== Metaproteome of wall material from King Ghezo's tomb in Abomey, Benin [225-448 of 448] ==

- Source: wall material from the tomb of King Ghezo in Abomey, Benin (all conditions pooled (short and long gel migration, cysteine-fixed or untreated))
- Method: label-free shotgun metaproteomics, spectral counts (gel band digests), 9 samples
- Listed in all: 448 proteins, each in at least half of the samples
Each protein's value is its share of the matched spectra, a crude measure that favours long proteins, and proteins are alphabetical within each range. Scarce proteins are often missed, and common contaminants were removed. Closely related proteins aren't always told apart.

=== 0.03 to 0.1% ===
- acnA Aconitate hydratase A from Mycolicibacterium smegmatis
- acs Acetyl-coenzyme A synthetase from Nocardioides turkmenicus
- acsA Acetyl-coenzyme A synthetase from Mycolicibacterium smegmatis
- ahcY Adenosylhomocysteinase from Blastococcus xanthinilyticus
- atpD ATP synthase subunit beta from Galbitalea soli
- atpD ATP synthase subunit beta from Streptomyces coelicolor
- atpG ATP synthase gamma chain from Nocardioides turkmenicus
- atpH ATP synthase subunit delta from Nocardioides turkmenicus
- BD833_104106 Aryl-alcohol dehydrogenase-like predicted oxidoreductase from Blastococcus xanthinilyticus
- BD833_105227 Carbon-monoxide dehydrogenase large subunit from Blastococcus xanthinilyticus
- BD833_10785 dTDP-glucose 4,6-dehydratase from Blastococcus xanthinilyticus
- BD833_11367 ATP-dependent Clp protease ATP-binding subunit ClpC from Blastococcus xanthinilyticus
- BE15_43290 Ferritin-like domain-containing protein from Sorangium cellulosum
- C8XAE7 Nitrate reductase, beta subunit from Nakamurella multipartita
- clpX ATP-dependent Clp protease ATP-binding subunit ClpX from Parvularcula marina
- DEFA3 Neutrophil defensin 3 from Homo sapiens
- DFR70_101698 Threonine dehydrogenase-like Zn-dependent dehydrogenase from Nocardia tenerifensis
- DFR70_103104 Biotin-dependent acyl-coenzyme A carboxylase alpha3 subunit from Nocardia tenerifensis
- DFR70_103163 Succinate dehydrogenase flavoprotein subunit from Nocardia tenerifensis
- DFR70_104484 3-oxoacyl-[acyl-carrier protein] reductase from Nocardia tenerifensis
- DFR70_105243 Nitrogen regulatory protein P-II from Nocardia tenerifensis
- DFR70_105425 Electron transfer flavoprotein subunit beta from Nocardia tenerifensis
- DFR70_10665 NAD(P)-dependent dehydrogenase (Short-subunit alcohol dehydrogenase family) from Nocardia tenerifensis
- DFR70_107354 Small ribosomal subunit protein bS1 from Nocardia tenerifensis
- DFR70_11187 Helicase HerA-like C-terminal domain-containing protein from Nocardia tenerifensis
- DI536_06995 Isocitrate dehydrogenase from Archangium gephyra
- dnaK Chaperone protein DnaK from Nocardia tenerifensis
- dnaK Chaperone protein DnaK from Archangium gephyra
- dnaK Chaperone protein DnaK from Mycobacterium tuberculosis
- dnaN Beta sliding clamp from Nocardioides turkmenicus
- DX908_15015 Acyl-CoA dehydrogenase from Parvularcula marina
- EIF4A1 Eukaryotic initiation factor 4A-I from Homo sapiens
- eno Enolase from Fimbriiglobus ruber
- eno Enolase from Blastococcus xanthinilyticus
- floA Flotillin-like protein FloA from Fimbriiglobus ruber
- frr Ribosome-recycling factor from Nocardioides turkmenicus
- FRUB_00868 Glyceraldehyde-3-phosphate dehydrogenase from Fimbriiglobus ruber
- fusA Elongation factor G from Beutenbergia cavernae
- fusA Elongation factor G 1 from Streptomyces coelicolor
- G3T37_12675 Glycerol-3-phosphate dehydrogenase from Galbitalea soli
- G3T38_07570 UvrABC system protein A from Nocardioides zeae
- G3T38_09665 ABC-type polar-amino-acid transporter from Nocardioides zeae
- G3T38_10020 Acetyl-CoA C-acetyltransferase from Nocardioides zeae
- G5C66_01215 Uncharacterized protein from Nocardioides turkmenicus
- G5C66_01805 Cell wall synthesis protein Wag31 from Nocardioides turkmenicus
- G5C66_03355 S1 family peptidase from Nocardioides turkmenicus
- G5C66_03560 Acetyl-CoA C-acetyltransferase from Nocardioides turkmenicus
- G5C66_04885 Protein meaA from Nocardioides turkmenicus
- G5C66_05770 Acetyl-CoA C-acetyltransferase from Nocardioides turkmenicus
- G5C66_05950 YceI family protein from Nocardioides turkmenicus
- G5C66_06560 DNA starvation/stationary phase protection protein from Nocardioides turkmenicus
- G5C66_07305 ATP-grasp domain-containing protein from Nocardioides turkmenicus
- G5C66_08220 PspA/IM30 family protein from Nocardioides turkmenicus
- G5C66_09070 Glutamate ABC transporter substrate-binding protein from Nocardioides turkmenicus
- G5C66_09620 Acyl-CoA dehydrogenase from Nocardioides turkmenicus
- G5C66_10995 SPFH/Band 7/PHB domain protein from Nocardioides turkmenicus
- G5C66_11260 Transketolase from Nocardioides turkmenicus
- G5C66_12480 sulfate adenylyltransferase from Nocardioides turkmenicus
- G5C66_12510 Sulfurtransferase from Nocardioides turkmenicus
- G5C66_12990 Long-chain fatty acid--CoA ligase from Nocardioides turkmenicus
- G5C66_13110 Molybdopterin-dependent oxidoreductase from Nocardioides turkmenicus
- G5C66_13115 (2Fe-2S)-binding protein from Nocardioides turkmenicus
- G5C66_13260 HU family DNA-binding protein from Nocardioides turkmenicus
- G5C66_15190 succinate dehydrogenase from Nocardioides turkmenicus
- G5C66_15390 Pyruvate carboxylase from Nocardioides turkmenicus
- G5C66_16405 3-oxoacyl-ACP reductase from Nocardioides turkmenicus
- G5C66_17925 SRPBCC family protein from Nocardioides turkmenicus
- G5C66_18530 LLM class F420-dependent oxidoreductase from Nocardioides turkmenicus
- G5C66_19940 Peptidyl-prolyl cis-trans isomerase from Nocardioides turkmenicus
- G5C66_21000 Nucleotide-binding protein G5C66_21000 from Nocardioides turkmenicus
- G5C66_21165 SRPBCC family protein from Nocardioides turkmenicus
- G5C66_21860 Glucose 1-dehydrogenase from Nocardioides turkmenicus
- G5C66_22665 GuaB3 family IMP dehydrogenase-related protein from Nocardioides turkmenicus
- G5C66_23015 Trypsin-like peptidase domain-containing protein from Nocardioides turkmenicus
- G5C66_23540 CoA ester lyase from Nocardioides turkmenicus
- G5C66_23545 CoA ester lyase from Nocardioides turkmenicus
- G5C66_24130 DUF5679 domain-containing protein from Nocardioides turkmenicus
- gap Glyceraldehyde-3-phosphate dehydrogenase from Parvularcula marina
- gapA Glyceraldehyde-3-phosphate dehydrogenase from Mycolicibacterium smegmatis
- GAPC2 Glyceraldehyde-3-phosphate dehydrogenase GAPC2, cytosolic from Arabidopsis thaliana
- GGE46_000536 Probable sugar-binding periplasmic protein from Rhizobium etli
- GGE46_001101 General L-amino acid transport system substrate-binding protein from Rhizobium etli
- GGE46_003524 Basic membrane protein A from Rhizobium etli
- GGE46_003864 Type VI secretion system protein VasG from Rhizobium etli
- GGE46_003983 Mn-containing catalase from Rhizobium etli
- GGE46_004927 Branched-chain amino acid transport system substrate-binding protein from Rhizobium etli
- GGE46_005725 Fructose transport system substrate-binding protein from Rhizobium etli
- glgC Glucose-1-phosphate adenylyltransferase from Rhizobium etli
- glnA Glutamine synthetase from Mycolicibacterium smegmatis
- gltA Citrate synthase from Mycolicibacterium smegmatis
- GLUD1 Glutamate dehydrogenase 1, mitochondrial from Homo sapiens
- groEL Chaperonin GroEL from Blastococcus xanthinilyticus
- groEL-3 Chaperonin GroEL from Rhizobium etli
- groEL1 Chaperonin GroEL 1 from Mycolicibacterium smegmatis
- groES Co-chaperonin GroES from Streptomyces coelicolor
- groES Co-chaperonin GroES from Galbitalea soli
- groES Co-chaperonin GroES from Mycolicibacterium smegmatis
- H3-3A Histone H3.3 from Homo sapiens
- hppA K(+)-insensitive pyrophosphate-energized proton pump from Nakamurella multipartita
- HSP70-3 Heat shock 70 kDa protein 3 from Arabidopsis thaliana
- idh Isocitrate dehydrogenase from Streptomyces coelicolor
- ilvC Ketol-acid reductoisomerase (NADP(+)) from Nakamurella multipartita
- infA Translation initiation factor IF-1 from Nocardia tenerifensis
- katG Catalase-peroxidase from Nocardioides turkmenicus
- katG Catalase-peroxidase from Rhizobium etli
- katG1 Catalase-peroxidase 1 from Mycolicibacterium smegmatis
- lpdA Dihydrolipoyl dehydrogenase from Galbitalea soli
- LYZ Lysozyme C from Homo sapiens
- M421DRAFT_110675 40S ribosomal protein S27 from Didymella exigua
- M421DRAFT_4025 60S ribosomal protein L11 from Didymella exigua
- M421DRAFT_416748 non-chaperonin molecular chaperone ATPase from Didymella exigua
- M421DRAFT_418555 Histone H4 from Didymella exigua
- M421DRAFT_420146 Aconitate hydratase, mitochondrial from Didymella exigua
- M421DRAFT_420237 Histone H2B from Didymella exigua
- M421DRAFT_420854 NADP-dependent mannitol dehydrogenase from Didymella exigua
- M421DRAFT_422964 GTP-binding nuclear protein from Didymella exigua
- M421DRAFT_424821 Pyruvate carboxylase from Didymella exigua
- M421DRAFT_53987 40S ribosomal protein S14 from Didymella exigua
- M421DRAFT_56547 WD repeat-containing protein 51A from Didymella exigua
- M421DRAFT_59876 Enolase from Didymella exigua
- M421DRAFT_59950 26S proteasome subunit P45 from Didymella exigua
- M421DRAFT_6434 40S ribosomal protein S5 from Didymella exigua
- M421DRAFT_88633 Chaperonin GroL from Didymella exigua
- mdh Malate dehydrogenase from Sorangium cellulosum
- MDH2 Malate dehydrogenase, mitochondrial from Homo sapiens
- MSMEG_0216 3-hydroxyacyl-CoA dehydrogenase from Mycolicibacterium smegmatis
- MSMEG_1809 Sulfurtransferase from Mycolicibacterium smegmatis
- MSMEI_0093 Short-chain dehydrogenase/reductase SDR from Mycolicibacterium smegmatis
- MSMEI_5049 Short-chain dehydrogenase/reductase SDR from Mycolicibacterium smegmatis
- Namu_1629 Catalase from Nakamurella multipartita
- Namu_1865 Dihydrolipoyl dehydrogenase from Nakamurella multipartita
- Namu_2054 Pyruvate dehydrogenase E1 component from Nakamurella multipartita
- Namu_3581 NADPH-dependent FMN reductase from Nakamurella multipartita
- Namu_5348 Periplasmic binding protein/LacI transcriptional regulator from Nakamurella multipartita
- ndk Nucleoside diphosphate kinase from Nakamurella multipartita
- ngcE Carbohydrate ABC transporter, N-acetylglucosamine/diacetylchitobiose-binding protein from Nocardioides turkmenicus
- nusG Transcription termination/antitermination protein NusG from Nocardioides turkmenicus
- NXC12_CH01872 Thioredoxin peroxidase from Rhizobium etli
- NXC12_CH03446 High-affinity branched-chain amino acid ABC transporter substrate-binding protein from Rhizobium etli
- pdxS Pyridoxal 5'-phosphate synthase subunit PdxS from Nocardioides turkmenicus
- pfkA1 Pyrophosphate--fructose 6-phosphate 1-phosphotransferase from Streptomyces coelicolor
- PGK1 Phosphoglycerate kinase 1 from Homo sapiens
- pnp Polyribonucleotide nucleotidyltransferase from Archangium gephyra
- pnp Polyribonucleotide nucleotidyltransferase from Streptomyces coelicolor
- polA DNA polymerase I from Nocardioides turkmenicus
- POTEKP Putative beta-actin-like protein 3 from Homo sapiens
- pyrG CTP synthase from Nocardia tenerifensis
- Q8GUH3 Histone H2A from Arabidopsis thaliana
- QE364_000060 2,3-bisphosphoglycerate-dependent phosphoglycerate mutase from Nocardioides zeae
- QE364_000388 DNA-directed RNA polymerase subunit alpha from Nocardioides zeae
- QE364_001859 Large subunit ribosomal protein L19 from Nocardioides zeae
- QE364_002151 Phosphoglycerate kinase from Nocardioides zeae
- QE364_003519 ATP-dependent Clp protease protease subunit from Nocardioides zeae
- QE364_003627 Acetyl-CoA synthetase from Nocardioides zeae
- QE405_001247 Aconitate hydratase A from Nocardioides zeae
- qmcA Exported conserved protein from Mycobacterium tuberculosis
- RAB8A Ras-related protein Rab-8A from Homo sapiens
- RPL40A Ubiquitin-ribosomal protein eL40z fusion protein from Arabidopsis thaliana
- rplA Large ribosomal subunit protein uL1 from Nakamurella multipartita
- rplE Large ribosomal subunit protein uL5 from Streptomyces coelicolor
- rplE Large ribosomal subunit protein uL5 from Nocardia tenerifensis
- rplF Large ribosomal subunit protein uL6 from Nocardioides turkmenicus
- rplI Large ribosomal subunit protein bL9 from Nocardioides turkmenicus
- rplJ Large ribosomal subunit protein uL10 from Nocardioides turkmenicus
- rplJ Large ribosomal subunit protein uL10 from Streptomyces coelicolor
- rplL Large ribosomal subunit protein bL12 from Nocardioides sp.
- rplL Large ribosomal subunit protein bL12 from Mycobacterium tuberculosis
- rplQ Large ribosomal subunit protein bL17 from Mycolicibacterium smegmatis
- rplW Large ribosomal subunit protein uL23 from Nocardioides turkmenicus
- rplY Large ribosomal subunit protein bL25 from Nocardioides turkmenicus
- rpmC Large ribosomal subunit protein uL29 from Nocardioides turkmenicus
- rpoA DNA-directed RNA polymerase subunit alpha from Streptomyces coelicolor
- rpoA DNA-directed RNA polymerase subunit alpha from Rhizobium etli
- rpoB DNA-directed RNA polymerase subunit beta from Sorangium cellulosum
- rpoB DNA-directed RNA polymerase subunit beta from Beutenbergia cavernae
- RPS0 Small ribosomal subunit protein uS2 from Didymella exigua
- RPS3 Small ribosomal subunit protein uS3 from Homo sapiens
- rpsB Small ribosomal subunit protein uS2 from Streptomyces coelicolor
- rpsC Small ribosomal subunit protein uS3 from Nocardioides sp.
- rpsE Small ribosomal subunit protein uS5 from Streptomyces coelicolor
- rpsH Small ribosomal subunit protein uS8 from Nocardia tenerifensis
- rpsI Small ribosomal subunit protein uS9 from Nocardioides turkmenicus
- rpsO Small ribosomal subunit protein uS15 from Streptomyces coelicolor
- rpsQ Small ribosomal subunit protein uS17 from Nocardioides turkmenicus
- sacA Aconitate hydratase from Streptomyces coelicolor
- SAH1 Adenosylhomocysteinase from Saccharomyces cerevisiae
- SCO1081 Electron transfer flavoprotein, alpha subunit from Streptomyces coelicolor
- SCO2368 TerD domain-containing protein from Streptomyces coelicolor
- secY Protein translocase subunit SecY from Streptomyces coelicolor
- sodN Superoxide dismutase [Ni] from Streptomyces coelicolor
- ssb2 Single-stranded DNA-binding protein 2 from Streptomyces coelicolor
- sucC Succinate--CoA ligase from Nocardioides turkmenicus
- sucC1 Succinate--CoA ligase [ADP-forming] subunit beta 1 from Streptomyces coelicolor
- sucD Succinate--CoA ligase from Nocardioides turkmenicus
- sucD Succinate--CoA ligase from Nakamurella multipartita
- sucD Succinate--CoA ligase from Beutenbergia cavernae
- sufC Fe-S cluster assembly ATPase SufC from Nocardioides turkmenicus
- sufC FeS assembly ATPase SufC from Mycolicibacterium smegmatis
- tal Transaldolase from Mycolicibacterium smegmatis
- tig Trigger factor from Nocardioides turkmenicus
- tkt Transketolase from Mycolicibacterium smegmatis
- tpiA Triosephosphate isomerase from Nakamurella multipartita
- tsf Elongation factor Ts from Mycolicibacterium smegmatis
- tsf Elongation factor Ts from Nocardioides turkmenicus
- TUBB6 Tubulin beta-6 chain from Arabidopsis thaliana
- ugpC sn-glycerol-3-phosphate ABC transporter ATP-binding protein UgpC from Nocardioides turkmenicus
- wag31 Cell wall synthesis protein Wag31 from Mycolicibacterium smegmatis
- whiA Probable cell division protein WhiA from Mycolicibacterium smegmatis
- ZG16B Pancreatic adenocarcinoma up-regulated factor from Homo sapiens

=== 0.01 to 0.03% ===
- ctaD Cytochrome c oxidase subunit 1 from Mycolicibacterium smegmatis
- DFR70_111251 Probable phosphoketolase from Nocardia tenerifensis
- DFR70_112120 RsbT co-antagonist protein RsbR from Nocardia tenerifensis
- DFR70_12455 ABC-type polar-amino-acid transporter from Nocardia tenerifensis
- G5C66_07070 Branched-chain-amino-acid aminotransferase from Nocardioides turkmenicus
- M421DRAFT_197328 Malate dehydrogenase from Didymella exigua
- MSMEI_4264 Formamidase from Mycolicibacterium smegmatis
- Namu_2293 Aconitate hydratase A from Nakamurella multipartita
- Namu_4147 Aldehyde oxidase and xanthine dehydrogenase molybdopterin binding from Nakamurella multipartita
- nuoF NADH-quinone oxidoreductase subunit F from Streptomyces coelicolor
- pstS Phosphate-binding protein from Mycolicibacterium smegmatis
- QE364_000901 Uncharacterized protein from Nocardioides zeae
- rplM Large ribosomal subunit protein uL13 from Nakamurella multipartita
- rpoC DNA-directed RNA polymerase subunit beta' from Fimbriiglobus ruber
- SCO3373 Clp-family ATP-binding protease from Streptomyces coelicolor